Title: Homo sapiens Argininosuccinate synthase (ASS1) (entries 1 to 260 of 1041)

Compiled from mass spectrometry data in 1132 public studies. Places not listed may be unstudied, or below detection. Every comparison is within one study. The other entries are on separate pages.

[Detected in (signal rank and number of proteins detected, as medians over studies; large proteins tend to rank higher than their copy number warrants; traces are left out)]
primary hepatocytes | #13 of 4900 (3 studies, 10 to 39)
liver | #35 of 4700 (21 studies, middle half 23 to 49)
kidney cortex | #38 of 4600 (2 studies, 31 to 44)
hepatocytes | #33 of 3500 (7 studies, 18 to 110)
LM3 cells | #47 of 5300 (1 study)
KURAMOCHI cells | #47 of 5100 (1 study)
kidney | #40 of 2700 (10 studies, middle half 22 to 60)
gastric tumor tissue | #32 of 1500 (1 study)
kidney tubules | #62 of 5000 (1 study)
bile | #48 of 2000 (2 studies, 33 to 62)
H4 neuroglioma cells | #70 of 3500 (1 study)
HepaRG cells | #61 of 2200 (3 studies, 32 to 69)
kidney tubulointerstitium | #110 of 6800 (1 study)
NIH:OVCAR-3 cells | #100 of 4900 (1 study)
OVSAHO cells | #100 of 5000 (1 study)
IMR-32 cells | #88 of 3200 (1 study)
liver microtissues | #58 of 1300 (1 study)
tubulointerstitium | #59 of 1300 (1 study)
OE19 cells | #95 of 3200 (1 study)
NB1 cells | #180 of 8300 (2 studies, 170 to 200)
liver spheroids | #120 of 3700 (2 studies, 110 to 140)
LUHMES cells | #140 of 4700 (2 studies, 98 to 180)
cartilage chondrocytes | #110 of 3100 (1 study)
MDA-MB-468 cells | #170 of 5600 (5 studies, 81 to 560)
tear fluid | #110 of 2100 (8 studies, middle half 79 to 150)
metastatic pancreatic ductal adenocarcinoma tumor | #210 of 7000 (1 study)
articular chondrocytes | #220 of 7200 (1 study)
cervical squamous cell carcinoma cells | #210 of 6300 (1 study)
RD cells (Homo sapiens with Enterovirus A71) | #140 of 2600 (1 study)
nasal epithelium ALI culture (Homo sapiens with Severe acute respiratory syndrome coronavirus 2) | #180 of 4300 (1 study)
RPMI-8226 cells | #190 of 4900 (3 studies, 150 to 730)
CaOV3 cells | #200 of 5000 (1 study)
H1944 cells | #150 of 2700 (1 study)
hepatocyte spheroids | #160 of 3200 (3 studies, 36 to 190)
cartilage | #72 of 620 (1 study)
SK-BR-3 cells | #220 of 5600 (3 studies, 110 to 700)
Ewing sarcoma cells | #260 of 7300 (1 study)
ocular surface | #120 of 1600 (1 study)
ovarian tumor | #260 of 7300 (3 studies, 150 to 1100)
RD cells | #270 of 7700 (2 studies, 170 to 380)
Ishikawa cells | #230 of 5400 (2 studies, 59 to 400)
cultured adipocytes | #240 of 6000 (1 study)
nasal secretions | #120 of 1400 (1 study)
nasal epithelium ALI culture | #210 of 4300 (1 study)
SiHa cells (Homo sapiens with Human papillomavirus type 16) | #200 of 3900 (1 study)
SW1463 cells | #310 of 8600 (1 study)
anterior lens capsule | #250 of 5500 (1 study)
brown adipocytes | #190 of 3100 (1 study)
meningioma | #110 of 1100 (3 studies, 89 to 180)
colon organoids | #200 of 3300 (3 studies, 170 to 960)
tear fluid and conjunctival cells | #130 of 1100 (1 study)
HSMM-C3 cells | #250 of 4100 (1 study)
HCC1937 cells | #250 of 4100 (1 study)
pericytes | #330 of 6500 (1 study)
KM12C cells | #330 of 6800 (1 study)
RH36 cells | #270 of 4300 (1 study)
iris | #220 of 2800 (1 study)
ovarian carcinoma | #280 of 4400 (1 study)
articular cartilage | #270 of 3800 (2 studies, 150 to 400)
glomerulus | #200 of 1600 (6 studies, 130 to 490)
UMRC-2 cells | #240 of 2400 (1 study)
mesangial cells | #410 of 6800 (1 study)
BJ fibroblasts | #250 of 2500 (1 study)
THP-1 cells (Homo sapiens with Semliki Forest virus) | #360 of 4900 (1 study)
LS180 cells | #540 of 11000 (1 study)
liver metastasis | #430 of 7000 (1 study)
BT12 cells | #250 of 2400 (1 study)
rectal cancer | #330 of 4000 (1 study)
colorectal adenoma | #380 of 5200 (2 studies, 290 to 460)
LS1034 cells | #460 of 7900 (1 study)
honeycomb cyst airway | #310 of 3500 (1 study)
RS4;11 cells | #400 of 5800 (1 study)
OVCAR-3 cells | #450 of 7300 (3 studies, 280 to 500)
skin organoid epidermis | #460 of 7100 (1 study)
pericytes (Homo sapiens with Human immunodeficiency virus 1 with Severe acute respiratory syndrome coronavirus 2) | #450 of 6500 (1 study)
pancreatic ductal adenocarcinoma xenograft (Homo sapiens with Mus musculus) | #290 of 2800 (1 study)
air-liquid interface bronchial epithelial cultures (Homo sapiens with Rhinovirus C) | #240 of 1900 (1 study)
BE(2)-C cells | #420 of 5400 (2 studies, 360 to 480)
thrombus | #270 of 2300 (1 study)
T47D cells | #370 of 4300 (8 studies, middle half 280 to 420)
GP2d cells | #450 of 6200 (1 study)
HaCaT cells | #290 of 2500 (9 studies, middle half 210 to 330)
NBL-S cells | #360 of 3900 (1 study)
intestinal organoid monolayers (Homo sapiens with microbial community) | #460 of 6300 (1 study)
glomeruli | #200 of 1200 (4 studies, 69 to 600)
BT-20 cells | #460 of 6000 (2 studies, 100 to 810)
pericytes (Homo sapiens with Severe acute respiratory syndrome coronavirus 2) | #470 of 6500 (1 study)
patient-derived tumoroids | #480 of 6600 (1 study)
organotypic epidermis | #500 of 6700 (1 study)
choroid plexus organoids | #490 of 6300 (1 study)
midbrain organoids | #490 of 6300 (1 study)
bone marrow mesenchymal stromal cells | #440 of 4800 (2 studies, 410 to 470)
COR-L24 cells | #580 of 8500 (1 study)
HaCaT cells (Homo sapiens with Human alphaherpesvirus 1) | #490 of 5800 (1 study)
SW480 and SW620 cells | #390 of 3700 (1 study)
meninges | #340 of 2800 (2 studies, 180 to 490)
limbal epithelial stem cells | #420 of 4100 (1 study)
low-grade serous ovarian carcinoma cell lines | #480 of 5500 (1 study)
MAST109 cells | #610 of 8700 (1 study)
adipocytes | #400 of 3700 (2 studies, 380 to 420)
MOLM-13 cells | #500 of 5800 (3 studies, 150 to 890)
terminal ileum | #260 of 1500 (1 study)
colorectal tumor | #420 of 4000 (5 studies, 350 to 500)
SGBS preadipocytes | #340 of 2600 (1 study)
medulloblastoma tumor | #610 of 8300 (1 study)
SK-N-BE(2)-C cells | #460 of 4700 (1 study)
pancreatic stroma | #300 of 2000 (1 study)
OECM-1 cells | #560 of 6700 (1 study)
HFFF2 cells | #570 of 6700 (1 study)
THP-1 cells (Homo sapiens with Mycobacterium marinum) | #390 of 3100 (1 study)
olfactory mucosa | #400 of 3300 (1 study)
pancreatic β-like cell spheroids | #340 of 2400 (1 study)
subcutaneous adipose tissue | #400 of 3100 (4 studies, 210 to 610)
HPAF-II cells | #370 of 2700 (3 studies, 320 to 1300)
SCC61 cells | #420 of 3300 (1 study)
THP-1 cells | #480 of 4400 (18 studies, middle half 340 to 630)
HPAC cells | #460 of 4100 (2 studies, 260 to 670)
NCI-H660 cells | #710 of 9500 (1 study)
U1 cells (Homo sapiens with Human immunodeficiency virus 1) | #590 of 6400 (1 study)
A431/CCKBR cells | #440 of 3500 (1 study)
intestinal epithelial cell monolayers | #550 of 5500 (1 study)
THP-1 macrophages (Homo sapiens with Vaccinia virus) | #640 of 7200 (1 study)
colon | #500 of 4400 (7 studies, 110 to 700)
ileum | #450 of 3500 (1 study)
KMS-34 cells | #520 of 4700 (1 study)
gingival crevicular fluid (Homo sapiens with microbial community) | #380 of 2500 (1 study)
KM12SM cells | #630 of 6700 (1 study)
H226 cells | #440 of 3100 (1 study)
C3A cells | #460 of 3400 (1 study)
DLD-1 cells | #510 of 4200 (8 studies, middle half 400 to 700)
synovial membrane | #660 of 7000 (1 study)
mammary epithelial and breast cancer cell lines | #520 of 4300 (1 study)
SK-N-BE(2) cells | #650 of 6600 (2 studies, 290 to 1000)
ReN-derived astrocytes | #390 of 2300 (1 study)
gastric cancer cell lines | #700 of 7500 (1 study)
SW620 cells | #670 of 6800 (3 studies, 570 to 1100)
Tig120 fibroblasts | #480 of 3500 (1 study)
distal colon | #320 of 1600 (1 study)
SiHa cells | #310 of 1400 (1 study)
MCF10A cells | #560 of 4500 (10 studies, middle half 430 to 660)
adrenal gland | #660 of 6300 (3 studies, 290 to 1400)
THP-1 macrophages | #530 of 4000 (10 studies, middle half 490 to 650)
SCC13 cells | #550 of 4400 (1 study)
myotubes | #590 of 4800 (1 study)
epidermal keratinocytes | #420 of 2500 (2 studies, 130 to 720)
MCF7 cells | #550 of 4100 (38 studies, middle half 350 to 800)
visceral adipose tissue | #400 of 2300 (3 studies, 270 to 540)
3D bone model | #500 of 3300 (1 study)
glioblastoma cells | #700 of 6400 (5 studies, 410 to 1600)
blood | #270 of 950 (1 study)
iPSC-derived astrocytes (Homo sapiens with JC polyomavirus) | #770 of 7600 (1 study)
thyroid gland | #560 of 4000 (3 studies, 340 to 620)
bone marrow stromal stem cells | #540 of 3700 (1 study)
colon goblet cells | #740 of 6800 (1 study)
naive pluripotent stem cells | #590 of 4300 (1 study)
colon mucosa | #550 of 3700 (4 studies, 420 to 610)
bone marrow plasma cells | #600 of 4400 (2 studies, 460 to 730)
pancreatic neuroendocrine neoplasm | #770 of 7000 (1 study)
mitral valve | #500 of 3000 (1 study)
follicular fluid | #290 of 980 (1 study)
jejunal enterocytes | #740 of 6200 (1 study)
transplanted colon organoids | #640 of 4700 (1 study)
epithelial cells | #500 of 2900 (1 study)
tumor interstitial fluid | #450 of 2200 (1 study)
SW480 cells | #780 of 6700 (8 studies, middle half 490 to 1000)
KCNR cells | #890 of 8700 (1 study)
iPSC-derived midbrain progenitor cells | #780 of 6700 (1 study)
skin dermal-epidermal junction | #290 of 920 (1 study)
lymph node perfusate | #370 of 1500 (1 study)
CHP-212 cells | #440 of 1900 (1 study)
lymph node | #450 of 2000 (1 study)
skull | #660 of 4200 (2 studies, 360 to 970)
PSN1 cells | #980 of 8900 (1 study)
bone marrow stromal cells | #550 of 2800 (2 studies, 350 to 760)
synovial fibroblasts | #810 of 6000 (1 study)
thoracic aorta | #860 of 6800 (1 study)
stem cell-derived cardiomyocyte aggregates | #660 of 4000 (1 study)
trophectoderm-like cells | #980 of 8600 (1 study)
urine | #350 of 1100 (11 studies, middle half 290 to 640)
olfactory bulb | #580 of 3000 (2 studies, 510 to 660)
NCI-H1975 cells | #790 of 5500 (2 studies, 560 to 1000)
iPSC-derived neurons | #880 of 6800 (6 studies, 120 to 2600)
MV4-11 cells | #860 of 6300 (6 studies, 300 to 1300)
perirhinal cortex | #760 of 4900 (1 study)
ileal surface epithelium | #350 of 1100 (1 study)
tumor | #860 of 6200 (1 study)
neuroblastoma cells | #570 of 2700 (2 studies, 51 to 1100)
adrenal medulla | #540 of 2400 (1 study)
ACH-3P cells | #560 of 2600 (1 study)
LS174T cells | #760 of 4700 (2 studies, 450 to 1100)
proximal colon | #440 of 1600 (1 study)
1321N1 cells | #1200 of 11000 (1 study)
HFF-1 cells (Homo sapiens with Human betaherpesvirus 5) | #800 of 5100 (1 study)
bile duct | #600 of 2800 (2 studies, 460 to 730)
ML-2 cells | #870 of 5800 (1 study)
soleus muscle | #680 of 3600 (1 study)
coronary artery smooth muscle cells | #720 of 4000 (1 study)
hair shaft | #240 of 440 (2 studies, 230 to 250)
cytotrophoblast progenitor cells | #620 of 2900 (1 study)
Caco-2 cells | #800 of 4900 (6 studies, 270 to 2300)
NCI-H292 cells | #520 of 2000 (1 study)
HFF cells infected with parasites (Toxoplasma gondii with Homo sapiens) | #730 of 4000 (1 study)
JeKo-1 cells | #860 of 5500 (1 study)
prostate | #790 of 4700 (2 studies, 120 to 1500)
pancreatic tumor | #830 of 5100 (4 studies, 590 to 1400)
pancreatic tumor epithelium | #660 of 3200 (1 study)
gingival fibroblasts (Homo sapiens with Human alphaherpesvirus 1) | #840 of 5200 (1 study)
NCI-H838 cells | #660 of 3100 (1 study)
NB4 cells | #820 of 4900 (2 studies, 450 to 1200)
PNT1A cells | #860 of 5300 (1 study)
endometrium | #750 of 4000 (1 study)
HCT-15 cells | #880 of 5400 (1 study)
OE33 cells | #720 of 3700 (1 study)
skull bone marrow | #790 of 4300 (1 study)
mammary xenograft tumor (Homo sapiens with Mus musculus) | #1100 of 8300 (1 study)
valve interstitial cells | #1100 of 7600 (1 study)
DAOY cells | #940 of 5900 (2 studies, 750 to 1100)
cultured breast cell line | #1000 of 6900 (1 study)
upper respiratory tract swabs (Homo sapiens with Severe acute respiratory syndrome coronavirus 2) | #430 of 1200 (1 study)
myocardium | #660 of 2800 (1 study)
BJ-5ta cells | #1000 of 6400 (1 study)
urinary bladder | #690 of 3100 (2 studies, 610 to 770)
SK-N-BE(2) cells (Homo sapiens with Human alphaherpesvirus 3) | #940 of 5600 (1 study)
luminal progenitor cells | #960 of 5800 (1 study)
Hs68 cells | #430 of 1200 (1 study)
seminal plasma | #350 of 780 (1 study)
GSC456 glioblastoma stem cells | #1100 of 7000 (1 study)
skin | #740 of 3400 (10 studies, middle half 520 to 930)
KM12 cells | #940 of 5500 (2 studies, 260 to 1600)
aortic valve | #790 of 3800 (1 study)
BT-549 cells | #980 of 5900 (4 studies, 320 to 1600)
exocrine pancreas | #980 of 5800 (2 studies, 930 to 1000)
epidermis | #580 of 2100 (4 studies, 75 to 940)
stem cell-derived cerebral organoids | #960 of 5600 (1 study)
placenta | #520 of 1600 (1 study)
dermal interstitial fluid | #470 of 1300 (1 study)
A431 cells | #1000 of 6200 (4 studies, 81 to 1800)
HD-MB03 cells | #870 of 4300 (2 studies, 360 to 1400)
SUM159PT cells | #990 of 5600 (5 studies, 390 to 3100)
thyroid | #590 of 1900 (3 studies, 530 to 1100)
MCF7-TR cells | #750 of 3100 (1 study)
exocrine pancreas parenchyma | #660 of 2500 (1 study)
LNCaP cells | #1000 of 6000 (7 studies, 610 to 2300)
retinal pigment epithelium | #1100 of 7100 (1 study)
MKL-1 cells (Homo sapiens with Merkel cell polyomavirus) | #840 of 3900 (1 study)
colon submucosa/wall | #740 of 3000 (1 study)
enteroids | #1100 of 6300 (1 study)
pluripotent stem cells | #1000 of 5600 (1 study)
esophagus | #1000 of 5800 (3 studies, 380 to 2000)
bronchial epithelial cells | #930 of 4600 (2 studies, 470 to 1400)
NCM460 cells | #510 of 1300 (1 study)
breast tumor | #840 of 3700 (8 studies, middle half 780 to 1200)
MCF7 and T47D cells | #1200 of 7400 (1 study)
Hep3B2.1-7 cells | #1100 of 6600 (1 study)
breast | #670 of 2300 (6 studies, 420 to 1000)
skin fibroblasts | #880 of 3900 (10 studies, middle half 640 to 1000)
HL-60 cells | #1100 of 5500 (4 studies, 690 to 1500)
pancreatic islets | #980 of 4700 (3 studies, 870 to 1600)
SK-OV-3 cells | #950 of 4400 (4 studies, 560 to 1200)
Caki-1 cells | #680 of 2200 (1 study)